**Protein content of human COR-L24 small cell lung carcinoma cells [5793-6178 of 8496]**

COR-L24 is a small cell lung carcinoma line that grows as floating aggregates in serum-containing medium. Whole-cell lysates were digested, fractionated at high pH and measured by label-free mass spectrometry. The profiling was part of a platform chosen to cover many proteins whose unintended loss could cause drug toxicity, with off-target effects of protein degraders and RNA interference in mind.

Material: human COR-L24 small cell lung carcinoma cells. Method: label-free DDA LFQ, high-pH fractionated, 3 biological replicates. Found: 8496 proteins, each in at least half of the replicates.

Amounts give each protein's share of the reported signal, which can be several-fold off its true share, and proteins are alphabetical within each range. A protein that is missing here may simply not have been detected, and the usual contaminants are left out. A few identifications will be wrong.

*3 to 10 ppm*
gene name	protein
ABCA2	ATP-binding cassette sub-family A member 2
ABT1	Activator of basal transcription 1
ACTR3B	Actin-related protein 3B
ACYP2	Acylphosphatase-2
ADGRL1	Adhesion G protein-coupled receptor L1
AKAP10	A-kinase anchor protein 10, mitochondrial
AKNAD1	Protein AKNAD1
AKT1S1	Proline-rich AKT1 substrate 1
ALG10B	Dol-P-Glc:Glc(2)Man(9)GlcNAc(2)-PP-Dol alpha-1,2-glucosyltransferase
ALG3	Dol-P-Man:Man(5)GlcNAc(2)-PP-Dol alpha-1,3-mannosyltransferase
ALG6	Dolichyl pyrophosphate Man9GlcNAc2 alpha-1,3-glucosyltransferase
AMIGO1	Amphoterin-induced protein 1
AMIGO2	Amphoterin-induced protein 2
AMOTL2	Angiomotin-like protein 2
ANKIB1	Ankyrin repeat and IBR domain-containing protein 1
ANO8	Anoctamin-8
ARAF	Serine/threonine-protein kinase A-Raf
ARB2A	Cotranscriptional regulator ARB2A
ARHGAP32	Rho GTPase-activating protein 32
ARL2BP	ADP-ribosylation factor-like protein 2-binding protein
ASH1L	Histone-lysine N-methyltransferase ASH1L
ASTE1	Single-strand DNA endonuclease ASTE1
ATP6V0D2	V-type proton ATPase subunit d 2
ATP7B	Copper-transporting ATPase 2
ATRNL1	Attractin-like protein 1
B4GALNT1	Beta-1,4 N-acetylgalactosaminyltransferase 1
B4GALNT3	Beta-1,4-N-acetylgalactosaminyltransferase 3
B4GALT3	Beta-1,4-galactosyltransferase 3
BAP1	Ubiquitin carboxyl-terminal hydrolase BAP1
BCL10	B-cell lymphoma/leukemia 10
BLOC1S6	Biogenesis of lysosome-related organelles complex 1 subunit 6
BLTP1	Bridge-like lipid transfer protein family member 1
BUB1B	Mitotic checkpoint serine/threonine-protein kinase BUB1 beta
C15orf40	UPF0235 protein C15orf40
C5orf24	UPF0461 protein C5orf24
C7orf25	UPF0415 protein C7orf25
C9orf72	Guanine nucleotide exchange factor C9orf72
CACUL1	CDK2-associated and cullin domain-containing protein 1
CASKIN2	Caskin-2
CCDC120	Coiled-coil domain-containing protein 120
CCDC51	Mitochondrial potassium channel
CCNY	Cyclin-Y
CD55	Complement decay-accelerating factor
CD63	CD63 antigen
CDC26	Anaphase-promoting complex subunit CDC26
CDC42BPG	Serine/threonine-protein kinase MRCK gamma
CDCA5	Sororin
CDH4	Cadherin-4
CDKN1A	Cyclin-dependent kinase inhibitor 1
CDYL2	Chromodomain Y-like protein 2
CENPH	Centromere protein H
CENPQ	Centromere protein Q
CEP162	Centrosomal protein of 162 kDa
CES2	Cocaine esterase
CHKB	Choline/ethanolamine kinase
CHMP1B	Charged multivesicular body protein 1b
CHMP4C	Charged multivesicular body protein 4c
CHPF2	Chondroitin sulfate glucuronyltransferase
CLCN3	H(+)/Cl(-) exchange transporter 3
CLDN4	Claudin-4
CLDN7	Claudin-7
CLN3	Battenin
CMC4	Cx9C motif-containing protein 4
CMTM6	CKLF-like MARVEL transmembrane domain-containing protein 6
CNNM2	Metal transporter CNNM2
CNOT4	CCR4-NOT transcription complex subunit 4
COMMD5	COMM domain-containing protein 5
COMMD7	COMM domain-containing protein 7
COMTD1	Catechol O-methyltransferase domain-containing protein 1
CRBN	Protein cereblon
CRTC2	CREB-regulated transcription coactivator 2
CTNND2	Catenin delta-2
CWF19L2	CWF19-like protein 2
CYB561	Transmembrane ascorbate-dependent reductase CYB561
CYHR1	Cysteine and histidine-rich protein 1
CYLD	Ubiquitin carboxyl-terminal hydrolase CYLD
DENND11	DENN domain-containing protein 11
DENND6A	Protein DENND6A
DEPDC5	GATOR1 complex protein DEPDC5
DERL1	Derlin-1
DGKA	Diacylglycerol kinase alpha
DIAPH3	Protein diaphanous homolog 3
DNAAF2	Protein kintoun
DSCAML1	Cell adhesion molecule DSCAML1
DTNBP1	Dysbindin
DTX3	Probable E3 ubiquitin-protein ligase DTX3
DYNLT3	Dynein light chain Tctex-type 3
E2F4	Transcription factor E2F4
EFHD1	EF-hand domain-containing protein D1
EIF2AK3	Eukaryotic translation initiation factor 2-alpha kinase 3
EIF4EBP1	Eukaryotic translation initiation factor 4E-binding protein 1
EIF5A2	Eukaryotic translation initiation factor 5A-2
ELMO2	Engulfment and cell motility protein 2
ELOVL5	Very long chain fatty acid elongase 5
EML3	Echinoderm microtubule-associated protein-like 3
EOGT	EGF domain-specific O-linked N-acetylglucosamine transferase
EPN3	Epsin-3
ERG28	Ergosterol biosynthetic protein 28 homolog
ETAA1	Ewing's tumor-associated antigen 1
F13A1	Coagulation factor XIII A chain
FAM117B	Protein FAM117B
FAM131A	Protein FAM131A
FAM133B	Protein FAM133B
FAM174A	Membrane protein FAM174A
FAM174B	Membrane protein FAM174B
FAM200C	Protein FAM200C
FAM219A	Protein FAM219A
FAM32A	Protein FAM32A
FAM83G	Protein FAM83G
FANCA	Fanconi anemia group A protein
FANCD2	Fanconi anemia group D2 protein
FBXL15	F-box/LRR-repeat protein 15
FBXO30	F-box only protein 30
FBXW9	F-box/WD repeat-containing protein 9
FDX1	Adrenodoxin, mitochondrial
FER	Tyrosine-protein kinase Fer
FERRY3	Ferry endosomal RAB5 effector complex subunit 3
FGF12/FGF14	Fibroblast growth factor 12
FGFR1OP2	FGFR1 oncogene partner 2
FKBP11	Peptidyl-prolyl cis-trans isomerase FKBP11
FNBP1	Formin-binding protein 1
FOXP1	Forkhead box protein P1
GABPB2	GA-binding protein subunit beta-2
GALNT17	Polypeptide N-acetylgalactosaminyltransferase 17
GGA3	ADP-ribosylation factor-binding protein GGA3
GIPC2	PDZ domain-containing protein GIPC2
GLMP	Glycosylated lysosomal membrane protein
GORAB	RAB6-interacting golgin
GPALPP1	GPALPP motifs-containing protein 1
GRAMD4	GRAM domain-containing protein 4
GTF2IRD1	General transcription factor II-I repeat domain-containing protein 1
GTPBP6	Putative GTP-binding protein 6
GUF1	Translation factor GUF1, mitochondrial
HAUS7	HAUS augmin-like complex subunit 7
HSF1	Heat shock factor protein 1
IFT172	Intraflagellar transport protein 172 homolog
IFT52	Intraflagellar transport protein 52 homolog
IFT56	Intraflagellar transport protein 56
IFT57	Intraflagellar transport protein 57 homolog
IGSF1	Immunoglobulin superfamily member 1
ING3	Inhibitor of growth protein 3
IQGAP2	Ras GTPase-activating-like protein IQGAP2
ISCU	Iron-sulfur cluster assembly enzyme ISCU
ITGB3	Integrin beta-3
JARID2	Protein Jumonji
JMJD1C	Probable JmjC domain-containing histone demethylation protein 2C
JOSD1	Josephin-1
JPH1	Junctophilin-1
KCNQ1	Potassium voltage-gated channel subfamily KQT member 1
KCTD1	BTB/POZ domain-containing protein KCTD1
KDR	Vascular endothelial growth factor receptor 2
KHK	Ketohexokinase
KIF16B	Kinesin-like protein KIF16B
KIF5A	Kinesin heavy chain isoform 5A
KLHL22	Kelch-like protein 22
KMT2C	Histone-lysine N-methyltransferase 2C
KNOP1	Lysine-rich nucleolar protein 1
L3MBTL4	Lethal(3)malignant brain tumor-like protein 4
LENG1	Leukocyte receptor cluster member 1
LGR4	Leucine-rich repeat-containing G-protein coupled receptor 4
LRCH1	Leucine-rich repeat and calponin homology domain-containing protein 1
LRFN3	Leucine-rich repeat and fibronectin type-III domain-containing protein 3
LRP5	Low-density lipoprotein receptor-related protein 5
LRRC75A	Leucine-rich repeat-containing protein 75A
LRTM2	Leucine-rich repeat and transmembrane domain-containing protein 2
LYRM4	LYR motif-containing protein 4
MAGED1	Melanoma-associated antigen D1
MALSU1	Mitochondrial assembly of ribosomal large subunit protein 1
MAML1	Mastermind-like protein 1
MAP3K2	Mitogen-activated protein kinase kinase kinase 2
MAP3K4	Mitogen-activated protein kinase kinase kinase 4
MAP6D1	MAP6 domain-containing protein 1
MAPKAPK5	MAP kinase-activated protein kinase 5
MARCHF6	E3 ubiquitin-protein ligase MARCHF6
MARVELD2	MARVEL domain-containing protein 2
MBIP	MAP3K12-binding inhibitory protein 1
MCOLN1	Mucolipin-1
MCRS1	Microspherule protein 1
MECR	Enoyl-[acyl-carrier-protein] reductase, mitochondrial
MED30	Mediator of RNA polymerase II transcription subunit 30
MED6	Mediator of RNA polymerase II transcription subunit 6
MFNG	Beta-1,3-N-acetylglucosaminyltransferase manic fringe
MGAT1	Alpha-1,3-mannosyl-glycoprotein 2-beta-N-acetylglucosaminyltransferase
MID1	E3 ubiquitin-protein ligase Midline-1
MIS18A	Protein Mis18-alpha
MLF2	Myeloid leukemia factor 2
MMACHC	Cyanocobalamin reductase / alkylcobalamin dealkylase
MON1B	Vacuolar fusion protein MON1 homolog B
MRPL18	Large ribosomal subunit protein uL18m
MRPL30	Large ribosomal subunit protein uL30m
MRPL32	Large ribosomal subunit protein bL32m
MRPS11	Small ribosomal subunit protein uS11m
MRPS15	Small ribosomal subunit protein uS15m
MRPS33	Small ribosomal subunit protein mS33
MTARC2	Mitochondrial amidoxime reducing component 2
MTFP1	Mitochondrial fission process protein 1
MTFR1	Mitochondrial fission regulator 1
MTMR1	Phosphatidylinositol-3-phosphate phosphatase MTMR1
MTMR9	Myotubularin-related protein 9
MTX3	Metaxin-3
MUTYH	Adenine DNA glycosylase
MYO5C	Unconventional myosin-Vc
NAA40	N-alpha-acetyltransferase 40
NAB2	NGFI-A-binding protein 2
NAV2	Neuron navigator 2
NCBP2AS2	Protein NCBP2AS2
NCOA3	Nuclear receptor coactivator 3
NCS1	Neuronal calcium sensor 1
NECAP2	Adaptin ear-binding coat-associated protein 2
NEPRO	Nucleolus and neural progenitor protein
NFATC2	Nuclear factor of activated T-cells, cytoplasmic 2
NFATC2IP	NFATC2-interacting protein
NGRN	Neugrin
NHSL2	NHS-like protein 2
NPNT	Nephronectin
NRAS	GTPase NRas
NRF1	Nuclear respiratory factor 1
NSMCE2	E3 SUMO-protein ligase NSE2
NSMCE3	Non-structural maintenance of chromosomes element 3 homolog
NUDT15	Nucleotide triphosphate diphosphatase NUDT15
NUDT9	ADP-ribose pyrophosphatase, mitochondrial
NUMBL	Numb-like protein
OBSL1	Obscurin-like protein 1
ODF2	Outer dense fiber protein 2
OSBP2	Oxysterol-binding protein 2
OXA1L	Mitochondrial inner membrane protein OXA1L
PACS2	Phosphofurin acidic cluster sorting protein 2
PAK6	Serine/threonine-protein kinase PAK 6
PALD1	Paladin
PALM3	Paralemmin-3
PANX1	Pannexin-1
PAPOLG	Poly(A) polymerase gamma
PAX5	Paired box protein Pax-5
PCDH1	Protocadherin-1
PCOLCE2	Procollagen C-endopeptidase enhancer 2
PCSK1	Neuroendocrine convertase 1
PDE11A	Dual 3',5'-cyclic-AMP and -GMP phosphodiesterase 11A
PDE7A	High affinity 3',5'-cyclic-AMP phosphodiesterase 7A
PDP1	[Pyruvate dehydrogenase [acetyl-transferring]]-phosphatase 1, mitochondrial
PDPK1/PDPK2P	3-phosphoinositide-dependent protein kinase 1
PECR	Peroxisomal trans-2-enoyl-CoA reductase
PEX16	Peroxisomal membrane protein PEX16
PHKB	Phosphorylase b kinase regulatory subunit beta
PHLDB1	Pleckstrin homology-like domain family B member 1
PHLDB3	Pleckstrin homology-like domain family B member 3
PIK3R3	Phosphatidylinositol 3-kinase regulatory subunit gamma
PIP5K1A	Phosphatidylinositol 4-phosphate 5-kinase type-1 alpha
PIP5K1C	Phosphatidylinositol 4-phosphate 5-kinase type-1 gamma
PLCXD1	PI-PLC X domain-containing protein 1
PLEK2	Pleckstrin-2
PLEKHG3	Pleckstrin homology domain-containing family G member 3
PLPPR3	Phospholipid phosphatase-related protein type 3
PMS2	Mismatch repair endonuclease PMS2
PNISR	Arginine/serine-rich protein PNISR
POC5	Centrosomal protein POC5
POFUT2	GDP-fucose protein O-fucosyltransferase 2
POLR1F	DNA-directed RNA polymerase I subunit RPA43
POLR2K	DNA-directed RNA polymerases I, II, and III subunit RPABC4
POMGNT2	Protein O-linked-mannose beta-1,4-N-acetylglucosaminyltransferase 2
POP4	Ribonuclease P protein subunit p29
POT1	Protection of telomeres protein 1
PPM1F	Protein phosphatase 1F
PPP1R3D	Protein phosphatase 1 regulatory subunit 3D
PPP1R9A	Neurabin-1
PRDM10	PR domain zinc finger protein 10
PRNP	Major prion protein
PTDSS2	Phosphatidylserine synthase 2
RAB24	Ras-related protein Rab-24
RADIL	Ras-associating and dilute domain-containing protein
RAPGEF2	Rap guanine nucleotide exchange factor 2
RASSF6	Ras association domain-containing protein 6
RB1	Retinoblastoma-associated protein
RBM23	Probable RNA-binding protein 23
RBSN	Rabenosyn-5
RCOR2	REST corepressor 2
RCOR3	REST corepressor 3
REEP6	Receptor expression-enhancing protein 6
RELT	Tumor necrosis factor receptor superfamily member 19L
RERE	Arginine-glutamic acid dipeptide repeats protein
RFX2	DNA-binding protein RFX2
RGS19	Regulator of G-protein signaling 19
RHOC	Rho-related GTP-binding protein RhoC
RIMBP2	RIMS-binding protein 2
RIMKLA	N-acetylaspartylglutamate synthase A
RIMS2	Regulating synaptic membrane exocytosis protein 2
RMI1	RecQ-mediated genome instability protein 1
RNF19A	E3 ubiquitin-protein ligase RNF19A
RNF19B	E3 ubiquitin-protein ligase RNF19B
RPAIN	RPA-interacting protein
RRP7A	Ribosomal RNA-processing protein 7 homolog A
RTTN	Rotatin
RUFY2	RUN and FYVE domain-containing protein 2
RUNDC1	RUN domain-containing protein 1
S100A11	Protein S100-A11
SCAI	Protein SCAI
SCHIP1/IQCJ-SCHIP1	Schwannomin-interacting protein 1
SDC1	Syndecan-1
SDF4	45 kDa calcium-binding protein
SEC14L2	SEC14-like protein 2
SEMA3F	Semaphorin-3F
SETD2	Histone-lysine N-methyltransferase SETD2
SF3B5	Splicing factor 3B subunit 5
SH3BP5L	SH3 domain-binding protein 5-like
SIPA1L1	Signal-induced proliferation-associated 1-like protein 1
SIPA1L2	Signal-induced proliferation-associated 1-like protein 2
SIRT6	NAD-dependent protein deacylase sirtuin-6
SLC19A2	Thiamine transporter 1
SLC23A2	Solute carrier family 23 member 2
SLC25A40	Mitochondrial glutathione transporter SLC25A40
SLC25A46	Mitochondrial outer membrane protein SLC25A46
SLC30A5	Proton-coupled zinc antiporter SLC30A5
SLC30A7	Zinc transporter 7
SLC43A3	Equilibrative nucleobase transporter 1
SLC7A6	Y+L amino acid transporter 2
SLC9A6	Sodium/hydrogen exchanger 6
SMG7	Nonsense-mediated mRNA decay factor SMG7
SMURF2	E3 ubiquitin-protein ligase SMURF2
SNAP47	Synaptosomal-associated protein 47
SNRK	SNF-related serine/threonine-protein kinase
SNTB2	Beta-2-syntrophin
SNX11	Sorting nexin-11
SNX18	Sorting nexin-18
SNX25	Sorting nexin-25
SPDL1	Protein Spindly
SRA1	Steroid receptor RNA activator 1
SSTR2	Somatostatin receptor type 2
STARD3NL	STARD3 N-terminal-like protein
STC1	Stanniocalcin-1
STK32C	Serine/threonine-protein kinase 32C
SYT4	Synaptotagmin-4
TADA3	Transcriptional adapter 3
TAF9B	Transcription initiation factor TFIID subunit 9B
TARBP2	RISC-loading complex subunit TARBP2
TBC1D20	TBC1 domain family member 20
TBC1D25	TBC1 domain family member 25
TBC1D7	TBC1 domain family member 7
TCF19	Transcription factor 19
TEFM	Transcription elongation factor, mitochondrial
THAP12	52 kDa repressor of the inhibitor of the protein kinase
TIMM21	Mitochondrial import inner membrane translocase subunit Tim21
TMEM126B	Complex I assembly factor TMEM126B, mitochondrial
TMEM151A	Transmembrane protein 151A
TMEM201	Transmembrane protein 201
TMEM237	Transmembrane protein 237
TMEM44	Transmembrane protein 44
TMEM87B	Transmembrane protein 87B
TMPRSS6	Transmembrane protease serine 6
TMUB1	Transmembrane and ubiquitin-like domain-containing protein 1
TNRC18	Trinucleotide repeat-containing gene 18 protein
TOR3A	Torsin-3A
TPRG1L	Tumor protein p63-regulated gene 1-like protein
TPST1	Protein-tyrosine sulfotransferase 1
TRAFD1	TRAF-type zinc finger domain-containing protein 1
TRPM7	Transient receptor potential cation channel subfamily M member 7
TSPO	Translocator protein
TSSC4	U5 small nuclear ribonucleoprotein TSSC4
TTC8	Tetratricopeptide repeat protein 8
TUBAL3	Tubulin alpha chain-like 3
TYW1/TYW1B	S-adenosyl-L-methionine-dependent tRNA 4-demethylwyosine synthase TYW1
UQCR10	Cytochrome b-c1 complex subunit 9
URGCP	Up-regulator of cell proliferation
USP25	Ubiquitin carboxyl-terminal hydrolase 25
VMA12	Vacuolar ATPase assembly protein VMA12
VMP1	Vacuole membrane protein 1
VPS37C	Vacuolar protein sorting-associated protein 37C
WDR62	WD repeat-containing protein 62
WDR76	WD repeat-containing protein 76
WDR83	WD repeat domain-containing protein 83
WWOX	WW domain-containing oxidoreductase
XRCC4	DNA repair protein XRCC4
YIF1A	Protein YIF1A
YOD1	Ubiquitin thioesterase OTU1
ZBTB11	Zinc finger and BTB domain-containing protein 11
ZBTB7B	Zinc finger and BTB domain-containing protein 7B
ZC2HC1A	Zinc finger C2HC domain-containing protein 1A
ZC3H8	Zinc finger CCCH domain-containing protein 8
ZFYVE9	Zinc finger FYVE domain-containing protein 9
ZHX3	Zinc fingers and homeoboxes protein 3
ZMYND11	Zinc finger MYND domain-containing protein 11
ZNF280C	Zinc finger protein 280C
ZNF281	Zinc finger protein 281
ZNF516	Zinc finger protein 516
ZNF609	Zinc finger protein 609
ZNF888	Zinc finger protein 888
ZNFX1	NFX1-type zinc finger-containing protein 1
ZSCAN18	Zinc finger and SCAN domain-containing protein 18